Cisplatin exposure versus untreated control in whole adult sek-1 mutant Caenorhabditis elegans [1-321 of 642]

Synchronized 1-day-old adults carrying the sek-1(km4) mutation were kept on plates with 300 µg/mL cisplatin for 6 hours and compared with untreated mutant adults. SEK-1 is the MAP kinase kinase upstream of the p38 MAPK PMK-1. This pathway protects adult worms against cisplatin, largely by inducing innate immune effector genes through ATF-7. Comparing the treated and untreated mutants shows which responses to the drug still occur without this kinase.

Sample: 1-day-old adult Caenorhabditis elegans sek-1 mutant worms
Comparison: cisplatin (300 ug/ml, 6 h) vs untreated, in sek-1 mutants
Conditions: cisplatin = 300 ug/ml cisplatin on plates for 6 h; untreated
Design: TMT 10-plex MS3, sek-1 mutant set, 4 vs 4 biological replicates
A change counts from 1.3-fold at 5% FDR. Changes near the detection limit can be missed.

Of 5446 proteins tested, 310 were higher and 332 lower in “cisplatin” than in “untreated”.

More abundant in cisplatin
Symbol	Description	Factor	Consistent replicates	q
CELE_Y58A7A.5	Uncharacterized protein	23×	4/4	7e-05
hsp-16.48	Heat shock protein Hsp-16.48/Hsp-16.49	9×	4/4	0.0004
hsp-16.1	Heat shock protein Hsp-16.1/Hsp-16.11	6.1×	4/4	0.0002
cyp-14a5	CYtochrome P450 family	5.4×	4/4	6e-06
ugt-31	UDP-GlucuronosylTransferase	5.2×	4/4	2e-05
C32H11.4	CUB-like domain-containing protein	5×	4/4	7e-05
CELE_Y58A7A.3	IBR domain-containing protein	4.3×	4/4	6e-06
CELE_F44E5.4	Heat shock protein 70	4.3×	4/4	0.0001
gst-38	Glutathione S-Transferase	4.2×	4/4	9e-05
C10C5.2	F-box domain-containing protein	4.2×	4/4	1e-05
CELE_T28F4.5	Mammalian cell Death Associated Protein related	4.1×	4/4	6e-06
clec-266	C-type LECtin	4.1×	4/4	7e-05
CELE_F14F9.4	IBR domain-containing protein	3.9×	4/4	2e-05
hsp-16.2	Heat shock protein hsp-16.2	3.8×	4/4	0.001
aip-1	Arsenite Inducible Protein	3.5×	4/4	2e-05
C01G6.3	Lipoprotein	3.3×	4/4	7e-05
lys-2	Lysozyme-like protein 2	3.2×	4/4	1e-05
clec-4	C-type LECtin	3×	4/4	8e-05
dod-24	Downstream Of DAF-16 (Regulated by DAF-16)	2.7×	4/4	0.01
cav-1	Caveolin-1	2.7×	4/4	0.0002
T05H10.4	Uncharacterized protein T05H10.4	2.6×	4/4	4e-05
CELE_T11B7.5	Secreted protein	2.5×	4/4	0.008
CELE_T12D8.5	Secreted protein	2.5×	4/4	0.0003
gln-5	GLutamiNe synthetase (Glutamate-ammonia ligase)	2.5×	4/4	7e-05
clec-87	C-type lectin domain-containing protein 87	2.5×	4/4	0.0001
ttr-50	TransThyretin-Related family domain	2.5×	4/4	0.0001
clec-66	C-type LECtin	2.4×	4/4	8e-06
clec-91	C-type lectin domain-containing protein 91	2.4×	4/4	0.002
CELE_F18A1.7	Chondroitin proteoglycan 4 domain-containing protein	2.3×	4/4	2e-05
sqst-1	SeQueSTosome related	2.3×	4/4	8e-06
pud-3	5C820	2.1×	4/4	0.0001
meg-1	Protein meg-1	2.1×	4/4	0.0001
daf-18	Phosphatidylinositol 3,4,5-trisphosphate 3-phosphatase and dual-specificity protein phosphatase daf-18	2.1×	4/4	0.0007
hcp-3	Histone H3-like centromeric protein hcp-3	2.1×	4/4	0.001
CELE_H04M03.3	DeHydrogenases, Short chain	2×	4/4	0.0009
dod-23	Downstream Of DAF-16 (Regulated by DAF-16)	2×	4/4	6e-06
sip-1	Stress-induced protein 1	2×	4/4	0.0007
scl-2	SCP-Like extracellular protein	2×	4/4	0.001
inx-22	Innexin	2×	4/4	0.0002
meg-3	Uncharacterized protein	2×	4/4	0.0008
sumv-2	Protein sumv-2	1.9×	4/4	0.02
hat-1	Histone AcetylTransferase	1.9×	4/4	2e-05
suds-3	DUF2040 domain-containing protein	1.9×	4/4	0.0009
lsy-27	Zinc finger protein lsy-27	1.9×	4/4	7e-05
F08B12.4	Uncharacterized protein F08B12.4	1.9×	4/4	0.01
era-1	Embryonic mRna (mRNA) Anterior	1.9×	4/4	0.04
CELE_F14H3.6	Non-structural maintenance of chromosomes element 4	1.9×	4/4	0.003
rmd-1	Regulator of microtubule dynamics protein 1	1.9×	4/4	0.009
CELE_E03H4.8	COPA/B second beta-propeller domain-containing protein	1.9×	4/4	8e-05
CELE_T26A8.1	Permeability-Determining Transcription Factor	1.8×	4/4	0.02
inx-3	Innexin-3	1.8×	4/4	0.003
maph-1.2	Microtubule-Associated Protein Homolog	1.8×	4/4	0.03
CELE_Y105C5B.15	Purple acid phosphatase	1.8×	4/4	0.003
CELE_T28D6.7	START domain-containing protein 10	1.8×	4/4	0.0004
CELE_T06D4.1	Type VI secretion system protein TssA	1.8×	4/4	0.0008
CELE_T05F1.2	F-box associated domain-containing protein	1.8×	4/4	6e-05
air-1	Aurora/Ipl1 Related kinase	1.7×	4/4	0.0001
pos-1	RNA-binding protein pos-1	1.7×	4/4	0.005
meg-4	J domain-containing protein	1.7×	4/4	0.003
mesp-1	MEiotic SPindle	1.7×	4/4	0.03
mei-2	Meiotic spindle formation protein 2	1.7×	4/4	0.007
CELE_W06B4.1	Lipase_3 domain-containing protein	1.7×	4/4	0.0004
gpd-1	Glyceraldehyde-3-phosphate dehydrogenase 1	1.7×	4/4	0.0004
cyb-3	G2/mitotic-specific cyclin-B3	1.7×	4/4	0.001
pgl-3	Guanyl-specific ribonuclease pgl-3	1.7×	4/4	6e-05
thn-2	THaumatiN family	1.7×	4/4	0.0004
CELE_F59A6.5	Phorbol-ester/DAG-type domain-containing protein	1.7×	4/4	0.0008
pud-2.1	Protein Up-regulated in Daf-2(Gf)	1.7×	4/4	0.02
zfp-3	Zinc Finger Protein	1.7×	4/4	0.003
dpy-21	Lysine-specific demethylase 9	1.7×	4/4	0.0004
twk-8	TWiK family of potassium channels	1.7×	4/4	0.002
CELE_T28H10.3	legumain	1.7×	4/4	0.001
chaf-1	CHromatin Assembly Factor	1.7×	4/4	0.0002
CELE_F21C10.10	3-hydroxyacyl-CoA dehydrogenase NAD binding domain-containing protein	1.7×	4/4	0.004
meg-2	Protein meg-2	1.7×	4/4	0.01
nop-1	Pseudocleavage protein nop-1	1.7×	4/4	0.008
CELE_K09H9.2	Sister chromatid cohesion protein DCC1	1.6×	4/4	0.0006
B0303.4	Uncharacterized protein B0303.4	1.6×	4/4	0.0008
cht-1	Probable endochitinase	1.6×	4/4	0.02
CELE_K03H1.7	Ovule protein	1.6×	4/4	7e-05
CELE_Y51A2D.18	Major facilitator superfamily (MFS) profile domain-containing protein	1.6×	4/4	0.03
CELE_W01A8.2	UPF0235 protein	1.6×	4/4	0.0004
CELE_K02F6.7	Tudor domain-containing protein	1.6×	4/4	0.0004
CELE_T19B10.8	GPI inositol-deacylase	1.6×	4/4	0.006
CELE_F39B2.3	15-oxoprostaglandin 13-reductase	1.6×	4/4	0.0001
pud-1.2	Protein Up-regulated in Daf-2(Gf)	1.6×	4/4	0.009
memi-3	MEiosis-to-MItosis transition associated	1.6×	4/4	0.0001
parg-1	Poly Adp-Ribose (ADP-ribose) Glycohydrolase	1.6×	4/4	0.0002
gpch-1	G patch domain-containing protein 1 homolog	1.6×	4/4	0.03
clec-223	C-type LECtin	1.6×	4/4	0.02
cup-14	RUN domain-containing protein	1.6×	4/4	0.008
rnr-1	Ribonucleoside-diphosphate reductase large subunit	1.6×	4/4	7e-05
exo-3	DNA-(apurinic or apyrimidinic site) lyase	1.6×	4/4	0.0002
C01G8.1	Uncharacterized protein	1.6×	4/4	0.03
mcm-5	DNA replication licensing factor mcm-5	1.6×	4/4	7e-05
CELE_Y71H2AM.2	Phosphatidylinositol-4,5-bisphosphate 4-phosphatase	1.6×	4/4	0.002
C04F12.1	Piwi domain-containing protein	1.6×	4/4	0.003
pie-1	Pharynx and intestine in excess protein 1	1.6×	4/4	0.03
perm-4	PERMeable eggshell	1.6×	4/4	0.0001
cyp-31a2	CYtochrome P450 family	1.6×	4/4	0.0003
usip-1	U6 snRNA-specific terminal uridylyltransferase	1.6×	4/4	0.0003
mcm-3	DNA helicase	1.6×	4/4	0.0004
CELE_F11E6.7	CID domain-containing protein	1.5×	4/4	0.0002
CELE_F21D5.1	Phosphoacetylglucosamine mutase	1.5×	4/4	0.007
gst-7	Probable glutathione S-transferase 7	1.5×	4/4	0.002
parp-1	Poly [ADP-ribose] polymerase 1	1.5×	4/4	0.0003
mcm-10	Yeast MCM (Licensing factor) related	1.5×	4/4	0.03
C42D4.1	SXP/RAL-2 family protein Ani s 5-like cation-binding domain-containing protein	1.5×	4/4	0.002
sumv-1	Protein sumv-1	1.5×	4/4	0.03
ugt-26	UDP-glucuronosyltransferase	1.5×	4/4	0.002
CELE_K08F4.3	Translocon-associated protein subunit beta	1.5×	4/4	7e-05
mig-5	Segment polarity protein dishevelled homolog mig-5	1.5×	4/4	0.0004
rfc-1	RFC (DNA replication factor) family	1.5×	4/4	0.007
CELE_R04D3.3	Uncharacterized protein	1.5×	4/4	0.03
gei-17	E3 SUMO-protein ligase gei-17	1.5×	4/4	0.0001
cah-4	Carbonic AnHydrase	1.5×	4/4	0.02
tyms-1	Thymidylate synthase	1.5×	4/4	0.02
amt-4	Ammonium transporter	1.5×	4/4	0.001
rga-3	Rho GTPase Activating protein	1.5×	4/4	0.04
CELE_F22D6.2	AN1-type domain-containing protein	1.5×	4/4	0.0002
fbxa-157	F-box A protein	1.5×	4/4	0.0007
gfat-2	Glutamine-Fructose 6-phosphate AminoTransferase homolog	1.5×	4/4	0.008
pqn-22	Prion-like-(Q/N-rich)-domain-bearing protein	1.5×	4/4	0.0002
CELE_F38E9.1	PLCXc domain-containing protein	1.5×	4/4	0.01
egg-2	LDL receptor repeat-containing protein egg-2	1.5×	4/4	0.0003
mcm-2	DNA helicase	1.5×	4/4	0.01
icl-1	Bifunctional glyoxylate cycle protein	1.5×	4/4	7e-05
aap-1	Phosphoinositide 3-kinase adapter subunit	1.5×	4/4	0.002
hcp-6	Condensin-2 complex subunit hcp-6	1.5×	4/4	0.0002
csc-1	Chromosome segregation and cytokinesis defective protein 1	1.5×	4/4	0.001
C01G5.5	NADP-dependent oxidoreductase domain-containing protein	1.5×	4/4	0.0007
fut-3	Alpha-(1,3)-fucosyltransferase fut-3	1.5×	4/4	0.004
orc-3	ORC (Origin Recognition Complex) subunit	1.5×	4/4	0.0004
B0205.13	NADH dehydrogenase [ubiquinone] 1 alpha subcomplex subunit 1	1.5×	4/4	0.03
cdr-4	CaDmium Responsive	1.5×	4/4	0.001
CELE_ZK287.7	RNA_ligase domain-containing protein	1.5×	4/4	0.03
CELE_F58B3.6	Interferon-related developmental regulator N-terminal domain-containing protein	1.5×	4/4	0.0007
mex-5	Zinc finger protein mex-5	1.5×	4/4	0.01
ctf-18	Chromosome Transmission Fidelity factor homolog	1.5×	4/4	0.0002
bir-1	Chromosomal passenger complex protein bir-1	1.5×	4/4	0.002
maph-1.3	Microtubule-Associated Protein Homolog	1.5×	4/4	0.008
edc-3	Yeast Enhancer of DeCapping homolog	1.5×	4/4	0.0002
pola-1	DNA polymerase	1.5×	4/4	0.0003
cle-1	CoLlagen with Endostatin domain	1.5×	4/4	0.0004
CELE_Y17G7B.17	Myeloid leukemia factor	1.5×	4/4	0.03
catp-7	Cation-transporting ATPase	1.5×	4/4	0.01
mab-20	Semaphorin-2A	1.5×	4/4	0.002
B0393.3	F-box domain-containing protein	1.5×	4/4	0.0006
hsp-17	Heat Shock Protein	1.4×	4/4	0.002
C01G10.7	Citramalyl-CoA lyase, mitochondrial	1.4×	4/4	0.001
CELE_Y52B11A.10	MI domain-containing protein	1.4×	4/4	0.006
lst-4	Sorting nexin lst-4	1.4×	4/4	0.0002
dpf-5	Dipeptidyl Peptidase Four (IV) family	1.4×	4/4	0.002
mat-1	Cell division cycle protein 27 homolog	1.4×	4/4	0.02
mel-28	Protein mel-28	1.4×	4/4	0.01
cbd-1	Chitin-binding domain protein cbd-1	1.4×	4/4	0.0005
C01A2.4	Charged multivesicular body protein 2b	1.4×	4/4	0.0002
cmt-1	Protein cmt-1	1.4×	4/4	0.006
plk-1	Serine/threonine-protein kinase plk-1	1.4×	4/4	0.03
aipl-1	AIP1 (Actin Interacting Protein 1) Like	1.4×	4/4	0.0004

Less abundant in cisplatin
Gene name	Protein	Factor	Consistent replicates	q
grl-5	GRound-Like (Grd related)	9.4×	3/3	0.0001
mlt-10	Molting protein mlt-10	7.8×	4/4	0.0002
dpf-1	Dipeptidyl peptidase family member 1	6.4×	3/3	7e-05
col-138	COLlagen	5.5×	4/4	6e-06
CELE_F33D4.6	AECM cysteine-cradle domain-containing protein	4.9×	4/4	6e-06
grl-16	GRound-Like (Grd related)	4.8×	4/4	8e-05
mlt-9	MAM domain-containing protein	4.7×	4/4	0.0001
CELE_F13H8.5	Domain of unknown function DB domain-containing protein	4.5×	4/4	0.001
CELE_F36A2.12	Thymosin beta	4.4×	4/4	0.0001
grl-15	GRound-Like (Grd related)	4.4×	4/4	0.0005
col-71	Cuticle collagen 71	4.3×	4/4	0.0002
col-39	Cuticle collagen 39	4.2×	4/4	0.001
CELE_F32A11.3	Prion-like-(Q/N-rich)-domain-bearing protein	4.2×	4/4	0.0001
col-63	COLlagen	3.6×	4/4	0.0002
kin-29	Serine/threonine-protein kinase kin-29	3.6×	4/4	0.0001
glf-1	GaLactoFuranose synthesis (UGM, UDP-galactopyranose mutase)	3.5×	4/4	0.002
fat-3	Delta(6)-fatty-acid desaturase fat-3	3.4×	4/4	0.002
col-19	Cuticle collagen 19	3.3×	4/4	0.004
D2096.6	Uncharacterized protein D2096.6	3.2×	4/4	0.006
col-160	COLlagen	3.2×	4/4	0.0006
letm-1	LETM1 (Leucine zipper, EF-hand, TransMembrane mitochondrial protein) homolog	3.1×	4/4	0.0004
col-104	COLlagen	3×	4/4	0.003
sqt-1	Cuticle collagen sqt-1	3×	4/4	0.0003
grd-6	GRounDhog (Hedgehog-like family)	3×	4/4	0.01
wago-10	Piwi-like protein	2.9×	3/3	0.001
col-20	COLlagen	2.9×	4/4	0.0004
CELE_W02D7.4	aralkylamine N-acetyltransferase	2.9×	4/4	7e-05
ZK512.7	Uncharacterized protein ZK512.7	2.9×	4/4	6e-06
col-140	COLlagen	2.8×	4/4	0.0001
lon-3	Cuticle collagen lon-3	2.8×	4/4	0.0008
rol-1	ROLler: helically twisted, animals roll when moving	2.8×	4/4	0.0004
gstk-2	Glutathione s-transferase kappa 2	2.7×	4/4	0.005
col-38	Cuticle collagen 38	2.7×	4/4	0.006
sqt-2	Nematode cuticle collagen N-terminal domain-containing protein	2.7×	4/4	0.002
CELE_T10E9.3	DOMON domain-containing protein	2.7×	4/4	0.0001
col-90	Putative cuticle collagen 90	2.7×	4/4	0.0004
lpr-5	LiPocalin-Related protein	2.7×	4/4	0.002
ptr-4	PaTched Related family	2.6×	4/4	0.0001
mlt-11	Papilin	2.6×	4/4	7e-05
bli-1	Cuticle collagen bli-1	2.5×	4/4	0.004
ttll-5	Tubulin polyglutamylase ttll-5	2.5×	4/4	0.0006
C26B9.3	Uncharacterized protein	2.4×	4/4	8e-06
pqn-24	Prion-like-(Q/N-rich)-domain-bearing protein	2.4×	4/4	3e-05
CELE_Y54F10BM.3	Tyrosine-protein phosphatase domain-containing protein	2.4×	4/4	7e-06
swp-1	Splicing factor (Suppressor of White aPricot) related	2.4×	4/4	0.0002
nuc-1	Deoxyribonuclease-2	2.4×	4/4	0.004
col-175	COLlagen	2.4×	4/4	0.003
CELE_ZK154.1	Apple domain-containing protein	2.4×	4/4	0.001
col-139	COLlagen	2.4×	4/4	0.001
CELE_K09E4.1	Protein kinase domain-containing protein	2.4×	4/4	0.01
tatn-1	Tyrosine aminotransferase	2.3×	4/4	0.0001
CELE_F13D11.4	NAD-dependent epimerase/dehydratase domain-containing protein	2.3×	4/4	0.009
col-124	COLlagen	2.3×	4/4	0.002
lpr-3	LiPocalin-Related protein	2.3×	4/4	0.0007
ctsa-1.2	Serine carboxypeptidase ctsa-1.2	2.3×	4/4	0.0004
acn-1	Inactive angiotensin-converting enzyme-related protein	2.3×	4/4	0.0002
CELE_Y48G1BR.1	SEA domain-containing protein	2.3×	4/4	0.006
CELE_F42A10.7	MD-2-related lipid-recognition domain-containing protein	2.2×	4/4	0.02
K12H4.7	Putative serine protease K12H4.7	2.2×	4/4	2e-05
nas-20	Zinc metalloproteinase nas-20	2.2×	4/4	2e-05
C06A8.6	U2A'/phosphoprotein 32 family A C-terminal domain-containing protein	2.2×	4/4	2e-05
CELE_E01G4.6	CPG4 domain-containing protein	2.2×	4/4	6e-06
col-93	COLlagen	2.2×	4/4	0.0007
tni-1	Troponin I 1	2.2×	4/4	0.003
CELE_F10D11.6	BPI1 domain-containing protein	2.2×	4/4	7e-05
col-129	COLlagen	2.2×	4/4	0.02
C05E7.1	GM2 Activator Protein family member	2.1×	4/4	0.0002
tag-38	sphinganine-1-phosphate aldolase	2.1×	4/4	7e-05
elo-5	Long chain fatty acid elongase 5	2.1×	4/4	0.0003
cpr-5	Cathepsin B-like cysteine proteinase 5	2.1×	4/4	6e-06
ost-1	SPARC	2.1×	4/4	0.02
CELE_K06A5.2	DUF389 domain membrane protein	2×	4/4	3e-05
CELE_ZK849.1	PDZ domain-containing protein	2×	4/4	0.04
CELE_F01D5.5	ShKT domain-containing protein	2×	4/4	0.0002
CELE_Y62E10A.13	Phosphoserine phosphatase	2×	4/4	0.0001
CELE_F28H7.3	Fungal lipase-type domain-containing protein	2×	4/4	0.003
col-122	COLlagen	2×	4/4	7e-05
abu-13	Activated in Blocked Unfolded protein response	2×	4/4	0.03
eri-1	3'-5' exonuclease eri-1	2×	4/4	5e-05
oac-46	O-ACyltransferase homolog	2×	4/4	6e-05
CELE_F57H12.6	DUF148 domain-containing protein	2×	4/4	2e-05
CELE_Y57A10A.23	Thioredoxin domain-containing protein	2×	4/4	1e-05
col-12	Cuticle collagen 12	1.9×	4/4	0.01
3A339	3A339	1.9×	3/3	0.002
qua-1	Protein qua-1	1.9×	4/4	0.004
saeg-1	Suppressor of activated egl-4 protein 1	1.9×	4/4	0.0009
asp-5	ASpartyl Protease	1.9×	4/4	0.0001
CELE_T23G11.1	Transmembrane protein	1.9×	4/4	3e-05
clec-61	C-type LECtin	1.9×	4/4	8e-05
asp-3	Aspartic protease 3	1.9×	4/4	4e-05
CELE_F35H10.10	CELF35-1	1.9×	4/4	0.0007
C05C8.7	mannose-6-phosphate isomerase	1.9×	4/4	0.0001
CELE_W02B12.1	Lipase_GDSL domain-containing protein	1.9×	4/4	0.0001
srp-7	Serpin domain-containing protein	1.9×	4/4	0.0001
pho-13	Intestinal acid PHOsphatase	1.9×	4/4	0.0002
CELE_F25H8.2	H/ACA ribonucleoprotein complex non-core subunit NAF1	1.8×	4/4	0.004
grd-14	GRounDhog (Hedgehog-like family)	1.8×	4/4	0.02
chtb-1	Chitin binding domain (ChtBD2) containing chtb-1	1.8×	4/4	0.002
col-42	COLlagen	1.8×	4/4	0.0005
CELE_F55F3.2	Carboxylic ester hydrolase	1.8×	4/4	0.02
CELE_R17.3	SMB domain-containing protein	1.8×	4/4	0.003
C24B9.3	VWFA domain-containing protein	1.8×	4/4	0.0001
tre-3	Trehalase	1.8×	4/4	0.0001
col-60	COLlagen	1.8×	4/4	0.0005
C50B6.7	Alpha-amylase	1.8×	4/4	0.001
CELE_F53F4.13	Minor capsid protein	1.8×	4/4	0.03
C11H1.9	CRAL-TRIO domain-containing protein	1.8×	4/4	0.003
spp-8	SaPosin-like Protein family	1.8×	4/4	0.006
fkb-3	Peptidylprolyl isomerase	1.8×	4/4	0.0009
fkb-5	Peptidylprolyl isomerase	1.8×	4/4	0.0002
gba-4	Putative glucosylceramidase 4	1.8×	4/4	0.0002
fkb-4	Peptidylprolyl isomerase	1.8×	4/4	0.001
CELE_R10H10.3	CUB domain-containing protein	1.8×	4/4	0.0001
CELE_T22B7.7	HotDog ACOT-type domain-containing protein	1.8×	4/4	0.0008
CELE_F54D5.15	ZM domain-containing protein	1.7×	4/4	0.0007
clec-63	C-type LECtin	1.7×	4/4	0.005
irg-3	Infection Response protein	1.7×	4/4	0.007
C01B10.11	DUF7596 domain-containing protein	1.7×	4/4	7e-05
asp-13	ASpartyl Protease	1.7×	4/4	0.01
cdh-7	CaDHerin family	1.7×	4/4	0.007
CELE_F54B3.1	Protein SZT2	1.7×	4/4	0.0001
fat-4	Delta(5) fatty acid desaturase fat-4	1.7×	4/4	0.02
CELE_Y73E7A.8	Mucin-5AC	1.7×	4/4	0.01
dpy-18	Prolyl 4-hydroxylase subunit alpha-1	1.7×	4/4	7e-05
samt-1	SAM (S-Adenosyl Methionine) Transporter	1.7×	4/4	0.003
asp-1	Aspartic protease 1	1.7×	4/4	0.003
acox-1.4	Acyl-coenzyme A oxidase acox-1.4	1.7×	4/4	0.001
CELE_K02B12.7	ADP-ribosylation factor GTPase-activating protein 1	1.7×	4/4	0.0001
tag-297	ShKT domain-containing protein	1.7×	4/4	0.01
ddx-35	Probable ATP-dependent RNA helicase DHX35 homolog	1.6×	4/4	0.006
asp-2	ASpartyl Protease	1.6×	4/4	0.0001
CELE_F42A10.9	Gamma-glutamylcyclotransferase family protein	1.6×	4/4	0.03
CELE_F53F8.4	Domain of unknown function DB domain-containing protein	1.6×	4/4	0.03
CELE_T27A10.6	Uncharacterized protein	1.6×	4/4	0.003
cyp-13A2	Putative cytochrome P450 CYP13A2	1.6×	4/4	0.001
far-3	Fatty Acid/Retinol binding protein	1.6×	3/3	0.03
CELE_Y69A2AR.32	K Homology domain-containing protein	1.6×	4/4	0.008
CELE_Y49E10.16	Fungal lipase-type domain-containing protein	1.6×	4/4	0.02
pyr-1	Multifunctional protein pyr-1	1.6×	4/4	3e-05
ctsa-3.1	Serine carboxypeptidase ctsa-3.1	1.6×	4/4	0.0005
ensa-1	ENdoSulfine Alpha	1.6×	4/4	0.0002
hacd-1	Hydroxy-Acyl-CoA Dehydrogenase	1.6×	4/4	7e-05
phy-2	Prolyl 4-hydroxylase subunit alpha-2	1.6×	4/4	0.0001
col-106	COLlagen	1.6×	4/4	0.001
saeg-2	Suppressor of activated egl-4 protein 2	1.6×	4/4	0.0003
D1044.1	Uncharacterized kinase-like protein D1044.1	1.6×	4/4	0.0003
elo-2	Long chain fatty acid elongase 2	1.6×	4/4	0.01
spe-15	Myosin motor domain-containing protein	1.6×	4/4	0.03
CELE_T23G7.3	G-patch domain-containing protein	1.6×	4/4	0.0004
znf-593	Zinc finger protein 593 homolog	1.6×	4/4	0.02
col-119	COLlagen	1.6×	4/4	0.05
CELE_T16A9.5	Membrane transporter protein	1.6×	4/4	0.03
pmt-1	Phosphoethanolamine N-methyltransferase 1	1.6×	4/4	0.0003
dct-17	DAF-16/FOXO Controlled, germline Tumor affecting	1.6×	4/4	8e-05
CELE_F09F7.5	CRIB domain-containing protein	1.6×	4/4	0.02
lys-4	LYSozyme	1.5×	4/4	0.002
nprl-2	Nitrogen Permease Regulator Like homolog	1.5×	4/4	0.01
CELE_Y71F9AL.1	tRNA (guanine(10)-N(2))-methyltransferase TRMT11	1.5×	4/4	0.02
pcp-1	Putative serine protease pcp-1	1.5×	4/4	0.0002
ani-3	Anillin-like protein 3	1.5×	4/4	0.04
CELE_Y47G6A.19	Zinc carboxypeptidase A 1	1.5×	4/4	0.0009

Heat shock proteins (hsp-16.48, hsp-16.1, hsp-16.2, an hsp-70), cyp-14a5, gst-38 and ugt-31 still rise in the mutant. Several C-type lectins (clec-4, clec-66, clec-87, clec-91, clec-266), lys-2 and dod-24 also increase, so some immune effector induction persists without SEK-1, although absolute levels may still be lower than in wild type. The decreased side is dominated by cuticle collagens (col-19, col-39, col-71, sqt-1 and others) and molting factors such as mlt-9, mlt-10 and the hedgehog-related grl proteins.